**Metabolites detected in fasting blood plasma of healthy omnivorous women on their habitual diet (1 to 228 of 685)**

Fasting morning blood plasma was collected from healthy adult women who normally eat an omnivorous diet, before they began a four-day vegetarian diet that excluded meat, fish, poultry, eggs and dairy. The plasma was profiled by untargeted liquid chromatography–tandem mass spectrometry in positive and negative modes, which detects a broad range of small polar metabolites and lipids.

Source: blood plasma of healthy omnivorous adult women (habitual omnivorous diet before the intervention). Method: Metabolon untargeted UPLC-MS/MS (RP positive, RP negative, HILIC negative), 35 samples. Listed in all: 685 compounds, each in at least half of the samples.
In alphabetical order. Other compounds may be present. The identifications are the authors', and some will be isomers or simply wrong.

1,2,3-Benzenetriol sulfate
1,5-Anhydroglucitol
1,7-Dimethyluric acid
1-Carboxyethylphenylalanine
1-Carboxyethylvaline
1-Methyl-4-imidazoleacetic acid
1-Methyl-5-imidazoleacetic acid
1-Methyladenosine
1-Methylhistidine
1-Methylinosine
1-Methylnicotinamide
1-Methyluric acid
1-Methylxanthine
1-Pyrroline-5-carboxylic acid
1-Ribosylimidazoleacetic acid (tentative)
12,13-DiHOME
13-HODE or 9-HODE
16alpha-Hydroxy-DHEA 3-sulfate
17alpha-Hydroxypregnenolone 3-sulfate
2'-Deoxyuridine
2'-O-Methylcytidine
2'-O-Methyluridine
2,3-Dihydroxy-2-methylbutyric acid
2,3-Dihydroxy-5-methylthio-4-pentenoic acid (tentative)
2,3-Dihydroxybutyric acid
2,3-Dihydroxyisovaleric acid
2,6-Dihydroxybenzoic acid
2-Acetamidophenol sulfate
2-Aminoadipic acid
2-Aminobutyric acid
2-Aminoheptanoic acid
2-Aminooctanoic acid
2-Aminophenol sulfate
2-Furoylglycine
2-Hydroxy-3-methylvaleric acid
2-Hydroxybutyric acid or 2-Hydroxyisobutyric acid
2-Hydroxydecanoic acid
2-Hydroxyglutaric acid
2-Hydroxyisocaproic acid
2-Hydroxyisovaleric acid
2-Hydroxyoctanoic acid
2-Hydroxypalmitic acid
2-Hydroxystearic acid
2-Keto-3-deoxygluconic acid
2-Naphthol sulfate
2-Oxoarginine (tentative)
2-Oxobutyric acid
2-Oxoglutaric acid
2-Piperidinone
21-Hydroxypregnenolone disulfate
3,4-Dihydroxybutyric acid
3-(3-Amino-3-carboxypropyl)uridine (tentative)
3-(3-Hydroxyphenyl)propionic acid
3-(3-Hydroxyphenyl)propionic acid sulfate
3-Amino-2-piperidone
3-Aminoisobutyric acid
3-Hydroxy-2-ethylpropionic acid
3-Hydroxy-3-methylglutaric acid
3-Hydroxyadipic acid (tentative)
3-Hydroxybutyric acid
3-Hydroxybutyrylglycine
3-Hydroxydecanoic acid
3-Hydroxydodecanedioic acid (tentative)
3-Hydroxydodecanoic acid
3-Hydroxyhexanoic acid
3-Hydroxyhippuric acid
3-Hydroxyisobutyric acid
3-Hydroxyisovaleric acid
3-Hydroxyoctanoic acid
3-Hydroxypyridine sulfate
3-Hydroxysebacic acid
3-Hydroxystachydrine (tentative)
3-Hydroxystearic acid
3-Methoxycatechol sulfate
3-Methoxytyrosine
3-Methyl-2-oxobutanoic acid
3-Methyl-2-oxopentanoic acid
3-Methylcatechol sulfate
3-Methylglutaconic acid
3-Methylglutarylcarnitine
3-Methylhistidine
3-Methylxanthine
3-Phenylpropanoic acid
3-Ureidopropionic acid
3beta-Hydroxy-5-cholenoic acid
3beta-Hydroxy-5-cholestenoic acid
4-Acetamidobutanoic acid
4-Acetylphenyl sulfate
4-Allylphenol sulfate
4-Ethylcatechol sulfate
4-Ethylphenyl sulfate
4-Guanidinobutanoic acid
4-Hydroxy-2-oxoglutaric acid
4-Hydroxychlorothalonil
4-Hydroxycoumarin
4-Hydroxyglutamic acid
4-Hydroxyhippuric acid
4-Hydroxyphenylacetic acid
4-Hydroxyphenyllactic acid
4-Hydroxyphenylpyruvic acid
4-Methoxyphenol sulfate
4-Methyl-2-oxopentanoic acid
4-Methylcatechol sulfate
4-Pyridoxic acid
4-Vinylphenol sulfate
5'-Methylthioadenosine
5,6-Dihydrouridine
5-(Galactosylhydroxy)lysine
5-Acetylamino-6-amino-3-methyluracil
5-Acetylamino-6-formylamino-3-methyluracil
5-Aminovaleric acid betaine
5-Hydroxyhexanoic acid
5-Hydroxyindole sulfate
5-Hydroxyindoleacetic acid
5-Hydroxylysine
5-Methylthioribose
5-Methyluridine
5alpha-Androstan-3alpha,17alpha-diol monosulfate
5alpha-Androstane-3alpha,17beta-diol disulfate
5alpha-Androstane-3alpha,17beta-diol monosulfate
5alpha-Androstane-3beta,17alpha-diol disulfate
5alpha-Androstane-3beta,17beta-diol disulfate
5alpha-Androstane-3beta,17beta-diol monosulfate
5alpha-Pregnane-3beta,20alpha-diol disulfate
5alpha-Pregnane-3beta,20alpha-diol monosulfate
5alpha-Pregnane-3beta,20beta-diol monosulfate
5alpha-Pregnane-diol disulfate
6-Bromotryptophan
6-Hydroxyindole sulfate
6-Oxopiperidine-2-carboxylic acid
7-HOCA
7-Methylguanine
7-Methylxanthine
9,10-DiHOME
Acisoga
Aconitic acid
Alanine
Allantoin
allo-Threonine
alpha-Ketoglutaramate (tentative)
alpha-Tocopherol
AMP
Androstenediol disulfate
Androstenediol monosulfate
Androsterone glucuronide
Androsterone sulfate
Arabinose
Arabitol or Xylitol
Arabonic acid or Xylonic acid
Arachidonic acid
Arachidonoylcholine
Arginine
Argininic acid (tentative)
Asparagine
Aspartic acid
Azelaic acid
Benzoic acid
beta-Alanine
beta-Citrylglutamic acid
beta-Cryptoxanthin
Betaine
Betonicine
Bilirubin
Bilirubin (tentative)
Biliverdin
Butyrylglycine
C-Glycosyltryptophan
Caffeic acid sulfate
Caffeine
cAMP
CAR 10:0
CAR 10:1
CAR 12:0
CAR 12:1
CAR 14:0
CAR 14:1 (tentative)
CAR 16:0
CAR 16:1 (tentative)
CAR 17:0 (tentative)
CAR 18:0
CAR 18:0;DC (tentative)
CAR 18:1
CAR 18:1;DC (tentative)
CAR 18:2 (tentative)
CAR 18:3 (tentative)
CAR 20:3 (tentative)
CAR 20:4
CAR 24:0 (tentative)
CAR 24:1 (tentative)
CAR 26:0 (tentative)
CAR 26:1 (tentative)
CAR 2:0
CAR 3:0
CAR 4:0
CAR 4:0;OH
CAR 5:0
CAR 5:0;DC
CAR 6:0
CAR 6:0;DC
CAR 6:0;OH
CAR 8:0
CAR 9:0
Carboxyethyl-GABA
Carnitine
Catechol sulfate
Cer 18:1;O2/16:0
Cer 18:1;O2/18:0 (tentative)
Cer 18:2;O2/16:0 (tentative)
Cer 18:2;O2/22:0 (tentative)
Cer 38:1;O2 (tentative)
Cer 40:2;O2 (tentative)
Cer 42:3;O2 (tentative)
Chenodeoxycholic acid
Cholesterol
Cholic acid
Choline
Cinnamoylglycine
Citric acid
Citrulline
CMPF
Corticosterone
Cortisol
Cortisone
Creatine
Creatinine
Cysteine
Cysteine-glutathione disulfide
Cysteinylglycine

The detected molecules cover central metabolism (amino acids, organic acids, sugars) alongside acylcarnitines, bile acid conjugates, sulfated steroids, phospholipids, sphingomyelins and ceramides. Many entries come from diet, gut microbes or the environment, such as caffeine metabolites (paraxanthine, theobromine), microbial phenol and indole sulfates, and perfluorinated compounds. Entries marked tentative carry less certain identities, and because the list is unranked it says nothing about relative amounts.